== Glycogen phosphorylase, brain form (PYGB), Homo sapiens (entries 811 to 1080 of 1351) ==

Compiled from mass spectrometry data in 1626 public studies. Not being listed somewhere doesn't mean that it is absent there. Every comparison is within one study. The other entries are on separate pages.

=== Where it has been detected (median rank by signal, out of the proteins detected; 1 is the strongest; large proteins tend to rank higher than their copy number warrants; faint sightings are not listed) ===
SIG-M5 cells  #1600 of 5800 (1 study)
P12-ICHIKAWA cells  #1200 of 3300 (1 study)
OCI-AML2 cells  #1600 of 5200 (2 studies, 1400 to 1700)
MM.1S cells  #1600 of 5600 (6 studies, 910 to 2900)
ALL-SIL cells  #1200 of 3300 (1 study)
NCI-H23 cells  #1600 of 5400 (2 studies, 1000 to 2200)
OCI-AML3 cells  #1400 of 4300 (3 studies, 940 to 1600)
H292 cells  #890 of 1700 (1 study)
RT-112 cells  #1100 of 2600 (2 studies, 440 to 1800)
EBC-1 cells  #1500 of 5000 (2 studies, 1100 to 2000)
primary hepatocytes  #1500 of 4900 (3 studies, 1100 to 1600)
AML cells  #1700 of 6000 (3 studies, 1500 to 1700)
SD-1 cells  #1700 of 5700 (1 study)
VM-Cub-1 cells  #1100 of 2400 (1 study)
CCRF-CEM cells  #1300 of 3600 (1 study)
A431 cells  #2000 of 7900 (3 studies, 1100 to 2100)
gastric tumor stroma  #880 of 1500 (1 study)
MM6 cells  #1700 of 5900 (1 study)
OCI-AML5 cells  #1700 of 5900 (1 study)
SKM-1 cells  #1800 of 6000 (1 study)
MEG-01 cells  #1900 of 7300 (2 studies, 1500 to 2400)
PEO1 cells  #1800 of 6300 (1 study)
C1R cells  #1100 of 2200 (1 study)
HFE145 cells  #1100 of 2400 (1 study)
testicular peritubular cells  #780 of 1200 (1 study)
jejunal enterocytes  #1800 of 6200 (1 study)
H1688 cells  #1100 of 2200 (1 study)
HSB-2 cells  #1300 of 3300 (1 study)
T cells  #1400 of 3700 (7 studies, 440 to 1800)
PLB-985 cells  #1800 of 5900 (1 study)
maternal-fetal contact region  #820 of 1200 (1 study)
HEK293A cells  #1600 of 4400 (1 study)
CD34+ bone marrow cells  #1500 of 4100 (1 study)
H460 cells  #1700 of 4800 (2 studies, 480 to 2800)
Expi293F cells  #1400 of 3400 (1 study)
gingiva  #910 of 1400 (1 study)
ChiPS4 cells  #1500 of 3900 (1 study)
LOUCY cells  #1500 of 3600 (1 study)
KARPAS-45 cells  #1400 of 3400 (1 study)
Mono-Mac-6 cells  #1900 of 6000 (1 study)
PEER cells  #1500 of 3400 (1 study)
bone marrow  #1600 of 3800 (2 studies, 1200 to 1900)
peripheral blood AML blasts  #1900 of 5500 (1 study)
BT-20 cells  #2000 of 6000 (2 studies, 1800 to 2100)
H4 neuroglioma cells  #1500 of 3500 (1 study)
mobilized peripheral blood CD34+ cells  #2300 of 8300 (1 study)
gastric tumor tissue immune cells  #1000 of 1600 (1 study)
NCI-H292 cells  #1200 of 2000 (1 study)
K562 cells  #2100 of 6200 (20 studies, middle half 1800 to 2900)
intracellular in epithelial cells (Pseudomonas aeruginosa with Homo sapiens)  #1700 of 4200 (1 study)
KMS-34 cells  #1800 of 4700 (1 study)
Huh-7 Lunet cells  #1400 of 2700 (1 study)
mammary xenograft tumor (Homo sapiens with Mus musculus)  #2400 of 8100 (1 study)
CD4+ CAR-T cells  #1900 of 5100 (1 study)
1411H cells  #1200 of 2100 (1 study)
22Rv1 cells  #2000 of 5200 (7 studies, 940 to 3000)
OV231 cells  #2400 of 7200 (1 study)
VL-17A cells  #2200 of 6100 (1 study)
SUP-T1 cells  #1500 of 2700 (2 studies, 1400 to 1500)
MUTZ-3 cells  #1900 of 4200 (1 study)
soleus muscle  #2000 of 4700 (2 studies, 170 to 3900)
dental plaque (microbial community with Homo sapiens)  #1500 of 2500 (1 study)
blood  #1800 of 3400 (1 study)
HFF cells infected with parasites (Toxoplasma gondii with Homo sapiens)  #2000 of 4000 (1 study)
HEL92.1.7 cells  #2400 of 5800 (1 study)
low-density neutrophils  #1800 of 3200 (1 study)
placental villi  #1800 of 3200 (1 study)
imBMEP-A cells  #1900 of 3500 (1 study)
MOLT-16 cells  #1800 of 3400 (1 study)
LM3 cells  #2300 of 5300 (1 study)
placental villi (Homo sapiens with Zika virus)  #1800 of 3200 (1 study)
ML-2 cells  #2400 of 5800 (1 study)
BeWo b30 cells  #2000 of 4000 (1 study)
gingival crevicular fluid (Homo sapiens with microbial community)  #1600 of 2500 (1 study)
SET-2 cells  #2600 of 5900 (1 study)
amniotic fluid cells  #1800 of 2700 (1 study)
HEL cells  #2600 of 5500 (1 study)
HCT-15 cells  #2800 of 5900 (2 studies, 2400 to 3200)
SCC-25 cells  #2200 of 3300 (1 study)
acute myeloid leukemia cells  #3000 of 4300 (1 study)
Burkitt lymphoma tumor  #3100 of 4900 (1 study)

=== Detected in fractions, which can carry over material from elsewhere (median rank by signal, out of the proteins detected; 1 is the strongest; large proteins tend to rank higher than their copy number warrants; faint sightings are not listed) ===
iPSC-derived cortical neurons, insoluble fraction  #23 of 3200 (1 study)
KM12L4a cells, culture medium  #25 of 2700 (1 study)
COLO 205 cells, culture medium  #29 of 2200 (1 study)
Brodmann area 39 cortex, sarkosyl-insoluble fraction  #29 of 1200 (1 study)
HT-29 cells, culture medium  #40 of 2200 (1 study)
white matter, extracellular vesicles  #56 of 3500 (1 study)
frontal cortex, high-speed pellet  #32 of 1100 (1 study)
naive pluripotent stem cells, chromatin  #81 of 5600 (1 study)
DiFi cells, extracellular nanoparticles  #40 of 1300 (1 study)
fibroblasts, cytosol (Homo sapiens with Murine respirovirus)  #90 of 5900 (1 study)
fibroblasts, cytosol  #93 of 6100 (1 study)
angular gyrus, Sarkosyl-soluble fraction  #78 of 4000 (1 study)
retina, lysis buffer extract  #85 of 4400 (1 study)
HPDE cells, culture medium  #57 of 2000 (1 study)
cerebral cortex, synaptoneurosomes  #97 of 5400 (1 study)
HNSCC cell lines, culture medium  #73 of 3000 (1 study)
pancreatic cancer cell lines, cell surface  #80 of 3600 (1 study)
RT4 cells, amyloid fraction  #49 of 1300 (1 study)
MDA-MB-231 cells, sheddome supernatant  #62 of 2100 (1 study)
hippocampus, lysis buffer extract  #90 of 4300 (1 study)
COLO 205 cells, extracellular vesicles  #64 of 2100 (1 study)
HT-29 cells, extracellular vesicles  #70 of 2300 (1 study)
fetal cortex cerebroids, insoluble extracellular matrix fraction  #73 of 2500 (1 study)
angular gyrus, sarkosyl-insoluble fraction  #130 of 7500 (1 study)
spinal cord, synaptoneurosomes  #120 of 5500 (1 study)
brain microvessels, microvessels  #64 of 1600 (1 study)
SUIT-2 cells, culture medium  #70 of 1900 (1 study)
breast adipose tissue, extracellular vesicles  #80 of 2300 (1 study)
Huh7 cells, culture medium  #67 of 1400 (1 study)
retina, extracellular vesicles  #67 of 1300 (1 study)
HT-1197 cells, amyloid fraction  #73 of 1500 (1 study)
cerebral cortex, insoluble fraction  #71 of 1200 (1 study)
cerebral cortex, sarkosyl-insoluble fraction  #89 of 1800 (1 study)
pancreatic ductal adenocarcinoma cells, secretome  #120 of 3100 (1 study)
glioblastoma cells, culture medium  #100 of 2300 (2 studies, 62 to 140)
PANC-1 cells, culture medium  #100 of 2200 (2 studies, 89 to 110)
H1975 cells, culture medium  #75 of 1200 (1 study)
spinal cord, insoluble fraction  #60 of 690 (1 study)
cerebral cortex, microvessels  #190 of 6100 (1 study)
hippocampus, RIPA buffer extract  #160 of 4200 (1 study)
LNCaP cells, extracellular vesicles  #160 of 3800 (1 study)
AsPC-1 cells, culture medium  #93 of 1300 (1 study)
pancreatic cancer cell lines, culture medium  #140 of 2900 (2 studies, 130 to 150)
MIA PaCa-2 cells, soluble fraction  #120 of 2000 (1 study)
retina, RIPA buffer extract  #180 of 4600 (1 study)
skin, cellular extract  #100 of 1500 (1 study)
MDA-MB-231 cells, exosomes  #62 of 530 (1 study)
brain, total lysate  #94 of 1100 (1 study)
H2228 cells, culture medium  #110 of 1300 (1 study)
spinal microtissues, culture medium  #85 of 830 (1 study)
metastatic melanoma tissue, extracellular vesicles  #230 of 6000 (1 study)
LoVo cells, culture medium  #140 of 2100 (1 study)
MIA PaCa-2 cells, membranes  #150 of 2300 (1 study)
MDA-MB-231 cells, culture medium  #160 of 2700 (3 studies, 140 to 360)
PANC-1 cells, extracellular vesicles  #160 of 2500 (1 study)
lens, urea-insoluble fraction  #66 of 400 (1 study)
brain, extracellular vesicles  #160 of 2400 (2 studies, 140 to 180)
PC-3 cells, extracellular vesicles  #160 of 2300 (2 studies, 91 to 240)
HEK293T cells, microsomes  #280 of 6400 (1 study)
prefrontal cortex, large extracellular vesicles  #120 of 1100 (1 study)
stomach, ultrafiltrate below 10 kDa  #150 of 1700 (1 study)
MIA PaCa-2 cells, culture medium  #180 of 2500 (3 studies, 63 to 310)
lung cancer cell lines, culture medium  #240 of 4100 (1 study)
prefrontal cortex, small extracellular vesicles  #79 of 440 (1 study)
THP-1 macrophages, culture medium  #130 of 1200 (1 study)
fibroblasts, culture medium  #160 of 1700 (1 study)
HCT116 cells, culture medium  #190 of 2400 (1 study)
Huh7 cells, cytoplasm  #310 of 5700 (1 study)
HaCaT cells, culture medium  #120 of 890 (2 studies, 110 to 140)
IMR-90 cells, soluble fraction  #350 of 7100 (1 study)
MCF-7 cells, extracellular vesicles  #190 of 2100 (3 studies, 81 to 560)
H1650 cells, culture medium  #120 of 730 (1 study)
parietal cortex, extracellular matrix  #100 of 590 (1 study)
appendix, lysosome-enriched fraction  #200 of 2100 (1 study)
cancer-associated fibroblasts, culture medium  #280 of 4100 (1 study)
frontal cortex, aggregate-depleted supernatant  #170 of 1500 (1 study)
middle frontal gyrus, membranes  #180 of 1700 (1 study)
fetal cortex cerebroids, soluble ECM fraction  #230 of 2800 (1 study)
frontal cortex, sarkosyl-insoluble fraction  #170 of 1400 (2 studies, 140 to 200)
fetal cortex cerebroids, cellular CHAPS-soluble fraction  #230 of 2700 (1 study)
HBEC34-KT cells, culture medium  #320 of 5000 (1 study)
virions (Human betaherpesvirus 5 with Homo sapiens)  #240 of 2800 (1 study)
LoVo cells, extracellular vesicles  #200 of 2000 (1 study)
adipocytes, mitochondria  #210 of 2000 (1 study)
DiFi cells, supermeres  #160 of 1100 (2 studies, 140 to 170)
MDA-MB-231 cells, cytosol  #310 of 4200 (1 study)
gastric mucus, mucus  #150 of 970 (1 study)
aorta, whole extract  #170 of 1200 (1 study)
MDA-MB-231 cells, extracellular vesicles  #140 of 860 (3 studies, 47 to 330)
colorectal cancer cell lines, culture medium  #310 of 4100 (1 study)
rhabdomyosarcoma cells, membranes  #330 of 4500 (1 study)
bronchial epithelial cells, mucus  #310 of 4000 (1 study)
LN-308 cells, culture medium  #160 of 1100 (1 study)
nasal epithelial cells, mucus  #320 of 4000 (1 study)
AGS cells, extracellular vesicles (Homo sapiens with Helicobacter pylori)  #200 of 1600 (1 study)
brain white matter, myelin  #340 of 4600 (1 study)
aorta, anion exchange late peak  #180 of 1200 (1 study)
iPSC-derived astrocytes, culture medium  #290 of 3100 (1 study)
iPSC-derived astrocytes, extracellular vesicles  #320 of 3600 (1 study)
MCF10A cells, extracellular vesicles  #250 of 2100 (1 study)
vascular smooth muscle cells, extracellular vesicles  #340 of 3900 (1 study)
engineered vascular tissue, ECM-enriched extract (guanidine)  #490 of 7800 (1 study)
MCF7 cells, cytosol  #160 of 810 (1 study)
BJ fibroblasts, protein aggregates  #220 of 1500 (1 study)
substantia nigra pars compacta, neuromelanin granules  #190 of 1200 (1 study)
frontal cortex, extracellular matrix  #170 of 900 (1 study)
seminal plasma, extracellular vesicles  #280 of 2200 (1 study)
BEAS-2B cells, cytoplasm  #360 of 3800 (1 study)
T cells, extracellular vesicles  #140 of 560 (1 study)
cerebrospinal fluid, extracellular vesicles  #130 of 470 (1 study)
breast cancer bone metastatic cells, Dact1 condensates  #200 of 1100 (1 study)
iPSC-derived motor neurons, synaptosomes  #350 of 3300 (1 study)
brain microvascular endothelial cells, culture medium  #250 of 1700 (1 study)
OE21 cells, culture medium  #220 of 1200 (1 study)
carotid atherosclerotic plaque, extracellular vesicles  #200 of 980 (2 studies, 190 to 200)
HUVEC, culture medium  #350 of 3100 (1 study)
blood plasma, depleted of abundant proteins  #360 of 3100 (2 studies, 230 to 480)
aorta, heparin cation exchange peak  #280 of 1900 (1 study)
SK-MEL-147 cells, extracellular vesicles  #140 of 500 (1 study)
engineered vascular tissue, soluble extract  #580 of 8100 (1 study)
iPSC-derived astrocytes, extracellular vesicles (Homo sapiens with JC polyomavirus)  #390 of 3600 (1 study)
cerebral cortex, synaptosomes  #190 of 840 (1 study)
Caco-2 cells, culture medium  #310 of 2200 (1 study)
pancreatic stellate cells, culture medium  #300 of 2100 (1 study)
HPDE6-C7 cells, cell-derived extracellular matrix  #160 of 570 (1 study)
HCT116 cells, cytoplasm  #370 of 3000 (2 studies, 120 to 620)
prostate cancer cells, culture medium  #410 of 3600 (2 studies, 34 to 780)
adipocytes, culture medium  #280 of 1600 (1 study)
HEK293T cells, REEP5-positive ER membrane vesicles  #430 of 3700 (1 study)
SW480 cells, extracellular vesicles  #320 of 2000 (1 study)
keratinocytes, culture medium  #290 of 1600 (1 study)
subventricular zone, extracellular matrix  #190 of 700 (1 study)
brain, sarkosyl-insoluble fraction  #360 of 2500 (1 study)
pancreatic cancer cell lines, nucleus  #390 of 2800 (1 study)
liver, microsomes  #450 of 3800 (1 study)
AGS cells, extracellular vesicles  #280 of 1400 (1 study)
MDA-MB-468 cells, culture medium  #360 of 2400 (1 study)
placental mesenchymal stromal cells, extracellular vesicles  #220 of 880 (1 study)
Man-13 embryonic stem cells, culture medium  #360 of 2300 (1 study)
iPSC-derived cardiac fibroblast matrix, decellularized extracellular matrix  #600 of 5700 (1 study)
brain microvascular endothelial cells, extracellular vesicles  #310 of 1500 (3 studies, 290 to 410)
trophectoderm stem cells, extracellular vesicles  #380 of 2300 (1 study)
aorta, anion exchange early peak  #280 of 1200 (1 study)
H522 cells, culture medium  #290 of 1300 (1 study)
brain microvascular endothelial cells, extracellular vesicles (Homo sapiens with Escherichia coli)  #290 of 1200 (1 study)
pancreatic cancer cells, culture medium  #300 of 1300 (1 study)
foreskin fibroblasts, cytoplasm  #640 of 5900 (1 study)
Jurkat cells, extracellular vesicles  #470 of 3100 (2 studies, 240 to 700)
skin, amyloid fibril extract  #370 of 1900 (1 study)
blood plasma, extracellular vesicles  #430 of 2500 (3 studies, 360 to 840)
HCT116 cells, extracellular vesicles  #320 of 1200 (2 studies, 140 to 500)
urine, extracellular vesicles  #380 of 1700 (1 study)
KE-37 cells, centrosomes  #510 of 3000 (1 study)
MIA PaCa-2 cells, cell surface  #340 of 1300 (1 study)
SW480 cells, culture medium  #570 of 3700 (2 studies, 300 to 850)
platelets, secretome  #420 of 1900 (1 study)
liver, RIPA-soluble fraction  #460 of 2200 (1 study)
C-33 A cells, cytoplasm  #470 of 2300 (1 study)
cerebral organoids, extracellular vesicles  #350 of 1300 (1 study)
primary NK cells, extracellular vesicles  #410 of 1700 (1 study)
keratinocytes, integrin adhesion complexes  #380 of 1500 (1 study)
LS1034 cells, culture medium  #780 of 5700 (1 study)
trophectoderm stem cells, nanovesicles  #470 of 2100 (1 study)
ARH-77 cells, cell surface  #530 of 2500 (1 study)
IMR-90 cells, insoluble fraction  #910 of 7300 (1 study)
amniotic fluid, extracellular vesicles  #700 of 4100 (2 studies, 670 to 720)
HEK293 cells, cytosol  #650 of 3500 (1 study)
substantia nigra, neuromelanin granules  #470 of 1800 (1 study)
L363 cells, cell surface  #610 of 3000 (1 study)
A549 cells, culture medium  #600 of 2900 (2 studies, 410 to 790)
breast cancer cell lines, culture medium  #430 of 1500 (1 study)
breast fibroblasts, extracellular vesicles  #490 of 1900 (1 study)
myotubes, culture medium  #610 of 2500 (1 study)
U937 cells, culture medium  #570 of 2100 (1 study)
lung, soluble fraction  #620 of 2300 (1 study)
RKO cells, culture medium  #610 of 2200 (1 study)
plasma cells, cell surface  #780 of 3500 (1 study)
fibroblasts, organelles  #1100 of 6700 (1 study)
AC16 cells, extracellular vesicles  #600 of 2000 (1 study)
mesenchymal stromal cells, extracellular vesicles  #620 of 2200 (1 study)
HEK293F cells, cytoplasm  #1000 of 5700 (1 study)
MEG-01 cells, secretome  #650 of 2300 (1 study)
BxPC-3 cells, culture medium  #680 of 2600 (1 study)
NCI-H358 cells in decellularized lung scaffold, extracellular matrix extract (Homo sapiens with Rattus norvegicus)  #750 of 3000 (1 study)
RPE1 cells, DNA-protein cross-links  #660 of 2200 (1 study)
A549 cells, late endosomes (Homo sapiens with Influenza A virus)  #1200 of 7200 (1 study)
virions (Zaire ebolavirus with Homo sapiens)  #850 of 3300 (1 study)
colorectal cancer organoids, culture medium  #930 of 3700 (1 study)
kidney organoids, extracellular matrix  #930 of 3500 (1 study)